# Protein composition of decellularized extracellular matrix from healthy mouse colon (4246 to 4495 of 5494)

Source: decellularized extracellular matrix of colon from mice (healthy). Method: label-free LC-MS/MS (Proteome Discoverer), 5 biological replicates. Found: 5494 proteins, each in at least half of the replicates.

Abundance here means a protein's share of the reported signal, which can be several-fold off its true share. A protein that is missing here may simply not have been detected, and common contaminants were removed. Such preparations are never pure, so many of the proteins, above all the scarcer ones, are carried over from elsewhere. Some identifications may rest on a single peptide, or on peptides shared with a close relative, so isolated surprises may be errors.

Rank,Gene,Name,Amount (ppm),Seen in,Usual location
4246,Gstm3,Glutathione S-transferase Mu 3,1.4,5/5,cytoplasm
4247,Ankzf1,tRNA endonuclease ANKZF1,1.4,5/5,cytoplasm
4248,Tank,TRAF family member-associated NF-kappa-B activator,1.4,4/5,cytoplasm
4249,Txlng,Gamma-taxilin,1.4,5/5,nucleus and cytoplasm
4250,Cpsf6,Cleavage and polyadenylation specificity factor subunit 6,1.4,4/5,nucleus and nucleoplasm
4251,Nelfe,Negative elongation factor E,1.4,5/5,nucleus and chromosome
4252,Rif1,Telomere-associated protein RIF1,1.4,5/5,nucleus and chromosome
4253,Cbs,Cystathionine beta-synthase,1.4,4/5,cytoplasm and nucleus
4254,Tle3,Transducin-like enhancer protein 3,1.4,5/5,nucleus
4255,Znf280c,Zinc finger protein 280C,1.4,5/5,nucleus
4256,Exosc2,Exosome complex component RRP4,1.4,5/5,cytoplasm and nucleus
4257,Amy2a5,Pancreatic alpha-amylase 2a5,1.4,4/5,secreted and extracellular space
4258,Wdr91,WD repeat-containing protein 91,1.4,5/5,early endosome membrane and late endosome membrane
4259,Ss18,Protein SSXT,1.4,5/5,nucleus
4260,Daglb,Diacylglycerol lipase-beta,1.4,5/5,cell membrane
4261,Prdm15,PR domain zinc finger protein 15,1.4,5/5,nucleus
4262,Usp30,Ubiquitin carboxyl-terminal hydrolase 30,1.4,4/5,mitochondrion
4263,Foxh1,Forkhead box protein H1,1.4,5/5,nucleus
4264,Orm2,Alpha-1-acid glycoprotein 2,1.4,5/5,secreted
4265,Rep15,Rab15 effector protein,1.4,3/5,early endosome membrane
4266,Gsr,"Glutathione reductase, mitochondrial",1.4,4/5,mitochondrion and cytoplasm
4267,Ptn,Pleiotrophin,1.4,4/5,secreted
4268,Ipo8,Importin-8,1.4,5/5,cytoplasm and nucleus
4269,Serpinf2,Alpha-2-antiplasmin,1.4,5/5,secreted
4270,Elk3,ETS domain-containing protein Elk-3,1.4,5/5,nucleus
4271,Daxx,Death domain-associated protein 6,1.4,5/5,cytoplasm and nucleus
4272,Cygb,Cytoglobin,1.4,5/5,cytoplasm and nucleus
4273,Phf10,PHD finger protein 10,1.4,5/5,nucleus
4274,Col6a6,Collagen alpha-6(VI) chain,1.4,5/5,secreted and extracellular space
4275,Pik3ca,"Phosphatidylinositol 4,5-bisphosphate 3-kinase catalytic subunit alpha isoform",1.4,5/5,
4276,Hrg,Histidine-rich glycoprotein,1.4,5/5,secreted
4277,Leng8,Leukocyte receptor cluster member 8 homolog,1.4,5/5,
4278,Trappc2l,Trafficking protein particle complex subunit 2-like protein,1.4,5/5,cytoplasm and perinuclear region
4279,Smg7,Nonsense-mediated mRNA decay factor SMG7,1.4,5/5,cytoplasm and nucleus
4280,Cnmd,Leukocyte cell-derived chemotaxin 1,1.4,5/5,secreted and extracellular space
4281,Sh3glb2,Endophilin-B2,1.4,5/5,cytoplasm
4282,Abcd2,ATP-binding cassette sub-family D member 2,1.4,5/5,peroxisome
4283,Exosc3,Exosome complex component RRP40,1.4,5/5,cytoplasm and nucleus
4284,Nlrp6,"NACHT, LRR and PYD domains-containing protein 6",1.4,3/5,cytoplasm and inflammasome
4285,Snw1,SNW domain-containing protein 1,1.4,5/5,nucleus
4286,Ubn1,Ubinuclein-1,1.4,5/5,nucleus and nucleoplasm
4287,Tbl1xr1,F-box-like/WD repeat-containing protein TBL1XR1,1.4,5/5,nucleus
4288,Gas6,Growth arrest-specific protein 6,1.4,5/5,secreted
4289,Tbc1d8b,TBC1 domain family member 8B,1.4,5/5,cytoplasm and cytosol
4290,Ern2,Serine/threonine-protein kinase/endoribonuclease IRE2,1.4,4/5,endoplasmic reticulum
4291,Ptk2,Focal adhesion kinase 1,1.4,3/5,cell junction and focal adhesion
4292,Ccdc8,Coiled-coil domain-containing protein 8 homolog,1.4,5/5,cytoplasm and cytoskeleton
4293,Rassf5,Ras association domain-containing protein 5,1.4,3/5,cytoplasm and cytoskeleton
4294,Chmp4c,Charged multivesicular body protein 4c,1.4,5/5,cytoplasm and cytosol
4295,Eif2a,Eukaryotic translation initiation factor 2A,1.4,4/5,
4296,Hagh,"Hydroxyacylglutathione hydrolase, mitochondrial",1.4,5/5,mitochondrion and cytoplasm
4297,Haus4,HAUS augmin-like complex subunit 4,1.4,5/5,cytoplasm and cytoskeleton
4298,Atoh1,Transcription factor Atoh1,1.4,5/5,nucleus
4299,Tlr3,Toll-like receptor 3,1.4,5/5,endoplasmic reticulum and endosome membrane
4300,Tnpo2,Transportin-2,1.4,5/5,cytoplasm and nucleus
4301,Acss2,"Acetyl-coenzyme A synthetase, cytoplasmic",1.4,5/5,cytoplasm and cytosol
4302,Eif2b4,Translation initiation factor eIF2B subunit delta,1.4,3/5,cytoplasm and cytosol
4303,Col24a1,Collagen alpha-1(XXIV) chain,1.4,5/5,secreted and extracellular space
4304,Sp2,Transcription factor Sp2,1.4,5/5,nucleus
4305,Prrc2a,Protein PRRC2A,1.4,3/5,cytoplasm and nucleus
4306,P01638,Ig kappa chain V-V region L6,1.4,5/5,
4307,Haus8,HAUS augmin-like complex subunit 8,1.4,4/5,cytoplasm and cytoskeleton
4308,Noc2l,Nucleolar complex protein 2 homolog,1.4,4/5,nucleus and nucleoplasm
4309,Derl1,Derlin-1,1.4,5/5,endoplasmic reticulum
4310,Mmp8,Neutrophil collagenase,1.4,5/5,cytoplasmic granule and secreted
4311,Znf629,Zinc finger protein 629,1.4,4/5,nucleus
4312,Cul4a,Cullin-4A,1.3,5/5,
4313,Pabpn1,Polyadenylate-binding protein 2,1.3,5/5,cytoplasm and nucleus
4314,Thap1,THAP domain-containing protein 1,1.3,5/5,nucleus and nucleoplasm
4315,Sap30bp,SAP30-binding protein,1.3,5/5,nucleus
4316,Mid2,Probable E3 ubiquitin-protein ligase MID2,1.3,5/5,cytoplasm and cytoskeleton
4317,Tbcel,Tubulin-specific chaperone cofactor E-like protein,1.3,4/5,cytoplasm and cytoskeleton
4318,H2bu2,H2B.U histone 2,1.3,4/5,nucleus and chromosome
4319,Trps1,Zinc finger transcription factor Trps1,1.3,5/5,nucleus
4320,Specc1l,Cytospin-A,1.3,5/5,cytoplasm and cytoskeleton
4321,Snta1,Alpha-1-syntrophin,1.3,5/5,cell membrane and sarcolemma
4322,Xrcc3,DNA repair protein XRCC3,1.3,5/5,nucleus and cytoplasm
4323,Taf9b,Transcription initiation factor TFIID subunit 9B,1.3,5/5,nucleus
4324,Dlg5,Disks large homolog 5,1.3,5/5,cell junction and cell membrane
4325,Tyw3,tRNA wybutosine-synthesizing protein 3 homolog,1.3,5/5,
4326,Rcc1,Regulator of chromosome condensation,1.3,4/5,nucleus and chromosome
4327,Mapk8,Mitogen-activated protein kinase 8,1.3,5/5,cytoplasm and nucleus
4328,Naa25,"N-alpha-acetyltransferase 25, NatB auxiliary subunit",1.3,3/5,cytoplasm
4329,Acap1,"Arf-GAP with coiled-coil, ANK repeat and PH domain-containing protein 1",1.3,5/5,recycling endosome membrane
4330,Gon4l,GON-4-like protein,1.3,5/5,nucleus
4331,Obsl1,Obscurin-like protein 1,1.3,5/5,cytoplasm and perinuclear region
4332,Tsc22d3,TSC22 domain family protein 3,1.3,4/5,cytoplasm and nucleus
4333,Pf4,Platelet factor 4,1.3,5/5,secreted
4334,Prdx6,Peroxiredoxin-6,1.3,5/5,cytoplasm and lysosome
4335,Prss23,Serine protease 23,1.3,4/5,secreted
4336,Ndufs5,NADH dehydrogenase [ubiquinone] iron-sulfur protein 5,1.3,3/5,mitochondrion
4337,Mark1,Serine/threonine-protein kinase MARK1,1.3,5/5,cell membrane and cytoplasm
4338,Hnf4a,Hepatocyte nuclear factor 4-alpha,1.3,5/5,nucleus
4339,P01680,Ig kappa chain V-IV region S107B,1.3,5/5,
4340,Lrrc75a,Leucine-rich repeat-containing protein 75A,1.3,5/5,
4341,Mrps27,Small ribosomal subunit protein mS27,1.3,5/5,cytoplasm and mitochondrion
4342,Tma16,Translation machinery-associated protein 16,1.3,3/5,nucleus
4343,Traf4,TNF receptor-associated factor 4,1.3,5/5,cytoplasm and nucleus
4344,Sytl1,Synaptotagmin-like protein 1,1.3,5/5,endomembrane system and cell membrane
4345,Leo1,RNA polymerase-associated protein LEO1,1.3,4/5,nucleus
4346,Ttc41,Tetratricopeptide repeat protein 41,1.3,3/5,cytoplasm
4347,Gpc6,Glypican-6,1.3,4/5,cell membrane and secreted
4348,Map3k1,Mitogen-activated protein kinase kinase kinase 1,1.3,5/5,
4349,Nme3,Nucleoside diphosphate kinase 3,1.3,4/5,mitochondrion and cytoplasm
4350,Lnpep,Leucyl-cystinyl aminopeptidase,1.3,5/5,cell membrane and endomembrane system
4351,Znf703,Zinc finger protein 703,1.3,5/5,nucleus and cytoplasm
4352,C9,Complement component C9,1.3,5/5,secreted and target cell membrane
4353,Calcrl,Calcitonin gene-related peptide type 1 receptor,1.3,5/5,cell membrane
4354,Phf11,PHD finger protein 11,1.3,5/5,nucleus
4355,Cd38,ADP-ribosyl cyclase/cyclic ADP-ribose hydrolase 1,1.3,5/5,membrane
4356,Mcrip1,Mapk-regulated corepressor-interacting protein 1,1.3,3/5,nucleus and cytoplasm
4357,Plcl1,Inactive phospholipase C-like protein 1,1.3,5/5,cytoplasm
4358,Isg20,Interferon-stimulated gene 20 kDa protein,1.3,5/5,nucleus and nucleolus
4359,Morc2a,ATPase MORC2A,1.3,5/5,nucleus and cytoplasm
4360,Chmp7,Charged multivesicular body protein 7,1.3,5/5,cytoplasm and nucleus
4361,Pdap1,28 kDa heat- and acid-stable phosphoprotein,1.3,4/5,
4362,Relch,RAB11-binding protein RELCH,1.3,5/5,recycling endosome and Golgi
4363,Pdcd2,Programmed cell death protein 2,1.3,5/5,nucleus
4364,Dusp12,Dual specificity protein phosphatase 12,1.3,4/5,nucleus and cytoplasm
4365,Arfip2,Arfaptin-2,1.3,5/5,Golgi
4366,Pmfbp1,Polyamine-modulated factor 1-binding protein 1,1.3,5/5,cell projection and cilium
4367,Ilrun,Protein ILRUN,1.3,4/5,cytoplasm and nucleus
4368,Bzw2,eIF5-mimic protein 1,1.3,5/5,cytoplasm
4369,Napg,Gamma-soluble NSF attachment protein,1.3,5/5,membrane and Golgi
4370,Tbck,TBC domain-containing protein kinase-like protein,1.3,4/5,cytoplasm and cytoskeleton
4371,Zbtb4,Zinc finger and BTB domain-containing protein 4,1.3,4/5,nucleus and chromosome
4372,Ppm1f,Protein phosphatase 1F,1.3,5/5,
4373,Nsun4,5-cytosine rRNA methyltransferase NSUN4,1.3,4/5,mitochondrion
4374,Bcl2,Apoptosis regulator Bcl-2,1.3,4/5,mitochondrion and nucleus
4375,Pcdhga4,Protocadherin gamma-A4,1.3,5/5,cell membrane
4376,Tecpr1,Tectonin beta-propeller repeat-containing protein 1,1.3,5/5,cytoplasmic vesicle and autophagosome membrane
4377,Dmac1,Distal membrane-arm assembly complex protein 1,1.3,5/5,mitochondrion
4378,Plac9,Placenta-specific protein 9,1.3,5/5,secreted
4379,Dvl1,Segment polarity protein dishevelled homolog DVL-1,1.3,5/5,cell membrane and cytoplasm
4380,Neurl3,E3 ubiquitin-protein ligase NEURL3,1.3,5/5,cytoplasm
4381,P01629,Ig kappa chain V-II region 2S1.3,1.3,5/5,
4382,Nr2f6,Nuclear receptor subfamily 2 group F member 6,1.3,4/5,nucleus
4383,Cisd1,CDGSH iron-sulfur domain-containing protein 1,1.3,5/5,mitochondrion
4384,Atat1,Alpha-tubulin N-acetyltransferase 1,1.3,4/5,cytoplasm and membrane
4385,N4bp2l2,NEDD4-binding protein 2-like 2,1.3,4/5,
4386,Wipf1,WAS/WASL-interacting protein family member 1,1.2,5/5,cytoplasmic vesicle and cytoplasm
4387,Aldh7a1,Alpha-aminoadipic semialdehyde dehydrogenase,1.2,5/5,cytoplasm and cytosol
4388,Tmem176a,Transmembrane protein 176A,1.2,5/5,membrane
4389,Rpap2,Putative RNA polymerase II subunit B1 CTD phosphatase Rpap2,1.2,4/5,cytoplasm and nucleus
4390,Cst3,Cystatin-C,1.2,4/5,secreted
4391,Sema3a,Semaphorin-3A,1.2,4/5,secreted
4392,G6pc3,Glucose-6-phosphatase 3,1.2,4/5,endoplasmic reticulum
4393,Znf609,Zinc finger protein 609,1.2,5/5,nucleus
4394,Mtx2,Metaxin-2,1.2,5/5,mitochondrion
4395,Ptp4a2,Protein tyrosine phosphatase type IVA 2,1.2,4/5,cell membrane and early endosome
4396,Ccdc97,Coiled-coil domain-containing protein 97,1.2,5/5,nucleus
4397,Ski,Ski oncogene,1.2,5/5,nucleus
4398,Nt5c3b,7-methylguanosine phosphate-specific 5'-nucleotidase,1.2,5/5,cytoplasm
4399,Zranb2,Zinc finger Ran-binding domain-containing protein 2,1.2,4/5,nucleus
4400,Gspt2,Eukaryotic peptide chain release factor GTP-binding subunit ERF3B,1.2,5/5,cytoplasm
4401,Scyl2,SCY1-like protein 2,1.2,5/5,cytoplasmic vesicle and clathrin-coated vesicle
4402,Slc44a1,Choline transporter-like protein 1,1.2,5/5,cell membrane and mitochondrion
4403,Znhit6,Box C/D snoRNA protein 1,1.2,4/5,
4404,Tent5a,Terminal nucleotidyltransferase 5A,1.2,5/5,cytoplasm
4405,Ankrd7,Ankyrin repeat domain-containing protein 7,1.2,5/5,
4406,Hpgd,15-hydroxyprostaglandin dehydrogenase [NAD(+)],1.2,5/5,cytoplasm
4407,Tfb1m,"Dimethyladenosine transferase 1, mitochondrial",1.2,5/5,mitochondrion
4408,Xpc,DNA repair protein complementing XP-C cells homolog,1.2,4/5,nucleus and chromosome
4409,Ift140,Intraflagellar transport protein 140 homolog,1.2,4/5,cytoplasm and cytoskeleton
4410,Mcmbp,Mini-chromosome maintenance complex-binding protein,1.2,5/5,nucleus
4411,Psmb5,Proteasome subunit beta type-5,1.2,4/5,cytoplasm and nucleus
4412,Lrrc47,Leucine-rich repeat-containing protein 47,1.2,5/5,
4413,Dbp,D site-binding protein,1.2,5/5,nucleus
4414,Mrpl38,Large ribosomal subunit protein mL38,1.2,5/5,mitochondrion
4415,Fbxo32,F-box only protein 32,1.2,4/5,cytoplasm and nucleus
4416,Diaph1,Protein diaphanous homolog 1,1.2,5/5,cell membrane and cell projection
4417,Sdad1,Protein SDA1 homolog,1.2,5/5,nucleus and nucleolus
4418,Tm9sf4,Transmembrane 9 superfamily member 4,1.2,5/5,membrane and Golgi
4419,Eif1ad,Probable RNA-binding protein EIF1AD,1.2,4/5,nucleus
4420,Wwp2,NEDD4-like E3 ubiquitin-protein ligase WWP2,1.2,5/5,nucleus
4421,Snrnp40,U5 small nuclear ribonucleoprotein 40 kDa protein,1.2,4/5,nucleus
4422,Nr2c1,Nuclear receptor subfamily 2 group C member 1,1.2,3/5,nucleus and pml body
4423,Znrf1,E3 ubiquitin-protein ligase ZNRF1,1.2,5/5,endosome and lysosome
4424,Epdr1,Mammalian ependymin-related protein 1,1.2,4/5,lysosome and secreted
4425,Fabp4,"Fatty acid-binding protein, adipocyte",1.2,3/5,cytoplasm and nucleus
4426,Lrrc38,Leucine-rich repeat-containing protein 38,1.2,5/5,cell membrane
4427,Ddx54,ATP-dependent RNA helicase DDX54,1.2,5/5,nucleus and nucleolus
4428,Dnajc21,DnaJ homolog subfamily C member 21,1.2,5/5,cytoplasm and nucleus
4429,Pkd2,Polycystin-2,1.2,4/5,cell projection and cilium membrane
4430,Stat4,Signal transducer and activator of transcription 4,1.2,4/5,cytoplasm and nucleus
4431,Rad23b,UV excision repair protein RAD23 homolog B,1.2,3/5,nucleus and cytoplasm
4432,Pgk1,Phosphoglycerate kinase 1,1.2,5/5,cytoplasm and cytosol
4433,Fhip2a,FHF complex subunit HOOK interacting protein 2A,1.2,4/5,
4434,Rnf135,E3 ubiquitin-protein ligase RNF135,1.2,5/5,cytoplasm and stress granule
4435,Man1a1,"Mannosyl-oligosaccharide 1,2-alpha-mannosidase IA",1.2,5/5,Golgi
4436,Pdzd11,PDZ domain-containing protein 11,1.2,5/5,cytoplasm and cell junction
4437,Styk1,Tyrosine-protein kinase STYK1,1.2,5/5,membrane
4438,Fcsk,L-fucose kinase,1.2,5/5,
4439,Gstt2,Glutathione S-transferase theta-2,1.2,4/5,cytoplasm and cytosol
4440,H2-DMa,"Class II histocompatibility antigen, M alpha chain",1.2,4/5,late endosome membrane and lysosome
4441,Rnmt,mRNA cap guanine-N(7) methyltransferase,1.2,5/5,nucleus
4442,Sh2b3,SH2B adapter protein 3,1.2,4/5,
4443,Aldh3a2,Aldehyde dehydrogenase family 3 member A2,1.2,5/5,membrane and microsome membrane
4444,Dnajc9,DnaJ homolog subfamily C member 9,1.2,5/5,nucleus and cytoplasm
4445,Fgd3,"FYVE, RhoGEF and PH domain-containing protein 3",1.2,4/5,cytoplasm and cytoskeleton
4446,Sdf2l1,Stromal cell-derived factor 2-like protein 1,1.2,3/5,endoplasmic reticulum
4447,Ctsa,Lysosomal protective protein,1.2,5/5,lysosome
4448,Inpp4a,Inositol polyphosphate-4-phosphatase type I A,1.2,5/5,early endosome membrane and recycling endosome membrane
4449,Ninj1,Ninjurin-1,1.2,4/5,cell membrane and synaptic cell membrane
4450,Mvb12a,Multivesicular body subunit 12A,1.2,5/5,cytoplasm and cytoskeleton
4451,Lair1,Leukocyte-associated immunoglobulin-like receptor 1,1.2,5/5,cell membrane
4452,Gfm2,"Ribosome-releasing factor 2, mitochondrial",1.2,5/5,mitochondrion
4453,Cgrrf1,Cell growth regulator with RING finger domain protein 1,1.2,5/5,nucleus and endoplasmic reticulum
4454,Gsdmc3,Gasdermin-C3,1.2,5/5,cytoplasm and cytosol
4455,Clcn6,H(+)/Cl(-) exchange transporter 6,1.2,5/5,late endosome membrane
4456,Nefl,Neurofilament light polypeptide,1.2,5/5,cell projection and axon
4457,Smyd5,Protein-lysine N-trimethyltransferase SMYD5,1.2,5/5,cytoplasm
4458,Mtf2,Metal-response element-binding transcription factor 2,1.2,5/5,nucleus
4459,Cdk16,Cyclin-dependent kinase 16,1.2,4/5,cytoplasm and cytoplasmic vesicle
4460,Ap1m2,AP-1 complex subunit mu-2,1.2,5/5,Golgi and cytoplasmic vesicle
4461,Tomm40,Mitochondrial import receptor subunit TOM40 homolog,1.2,5/5,mitochondrion
4462,Esd,S-formylglutathione hydrolase,1.2,3/5,cytoplasm and cytoplasmic vesicle
4463,Dock10,Dedicator of cytokinesis protein 10,1.2,5/5,nucleus and cytoplasm
4464,Mtmr4,"Phosphatidylinositol-3,5-bisphosphate 3-phosphatase MTMR4",1.2,5/5,early endosome membrane and recycling endosome membrane
4465,Rsl1d1,Ribosomal L1 domain-containing protein 1,1.2,5/5,nucleus and nucleolus
4466,Hid1,Protein HID1,1.2,4/5,cytoplasm and Golgi
4467,Cntln,Centlein,1.2,5/5,cytoplasm and cytoskeleton
4468,Sugt1,Protein SGT1 homolog,1.2,5/5,cytoplasm and nucleus
4469,Adamts2,A disintegrin and metalloproteinase with thrombospondin motifs 2,1.2,5/5,secreted and extracellular space
4470,Sts,Steryl-sulfatase,1.2,5/5,microsome membrane and endoplasmic reticulum
4471,Pla2g4a,Cytosolic phospholipase A2,1.2,4/5,cytoplasm and Golgi
4472,Leng9,Leukocyte receptor cluster member 9,1.2,5/5,
4473,Micall2,MICAL-like protein 2,1.2,5/5,cell membrane and cell junction
4474,Rab11fip1,Rab11 family-interacting protein 1,1.2,5/5,recycling endosome and cytoplasmic vesicle
4475,Noa1,Nitric oxide-associated protein 1,1.2,5/5,mitochondrion
4476,Uap1l1,UDP-N-acetylhexosamine pyrophosphorylase-like protein 1,1.2,5/5,
4477,Osbpl10,Oxysterol-binding protein-related protein 10,1.1,5/5,cytoplasm and cytoskeleton
4478,Spout1,28S rRNA (uridine-N(3))-methyltransferase,1.1,4/5,cytoplasm and cytoskeleton
4479,Epb41l5,Band 4.1-like protein 5,1.1,5/5,cytoplasm and cell junction
4480,Ykt6,Synaptobrevin homolog YKT6,1.1,4/5,cytoplasm and cytosol
4481,Kcna1,Potassium voltage-gated channel subfamily A member 1,1.1,5/5,cell membrane and cell projection
4482,Ushbp1,Harmonin-binding protein USHBP1,1.1,5/5,
4483,Znf146,Zinc finger protein OZF,1.1,5/5,nucleus
4484,Ccdc18,Coiled-coil domain-containing protein 18,1.1,5/5,cytoplasm and cytoskeleton
4485,Trappc9,Trafficking protein particle complex subunit 9,1.1,5/5,Golgi and endoplasmic reticulum
4486,LRWD1,Leucine-rich repeat and WD repeat-containing protein 1,1.1,5/5,nucleus and chromosome
4487,Pyroxd1,Pyridine nucleotide-disulfide oxidoreductase domain-containing protein 1,1.1,5/5,nucleus and cytoplasm
4488,Tmtc3,Protein O-mannosyl-transferase TMTC3,1.1,4/5,membrane and endoplasmic reticulum
4489,Apob,Apolipoprotein B-100,1.1,3/5,cytoplasm and secreted
4490,Tlr13,Toll-like receptor 13,1.1,5/5,endosome membrane
4491,Cops2,COP9 signalosome complex subunit 2,1.1,3/5,cytoplasm and nucleus
4492,Gps1,COP9 signalosome complex subunit 1,1.1,5/5,cytoplasm and nucleus
4493,Rabgef1,Rab5 GDP/GTP exchange factor,1.1,4/5,cytoplasm and early endosome
4494,Eps8l3,Epidermal growth factor receptor kinase substrate 8-like protein 3,1.1,4/5,cytoplasm
4495,Onecut1,Hepatocyte nuclear factor 6,1.1,5/5,nucleus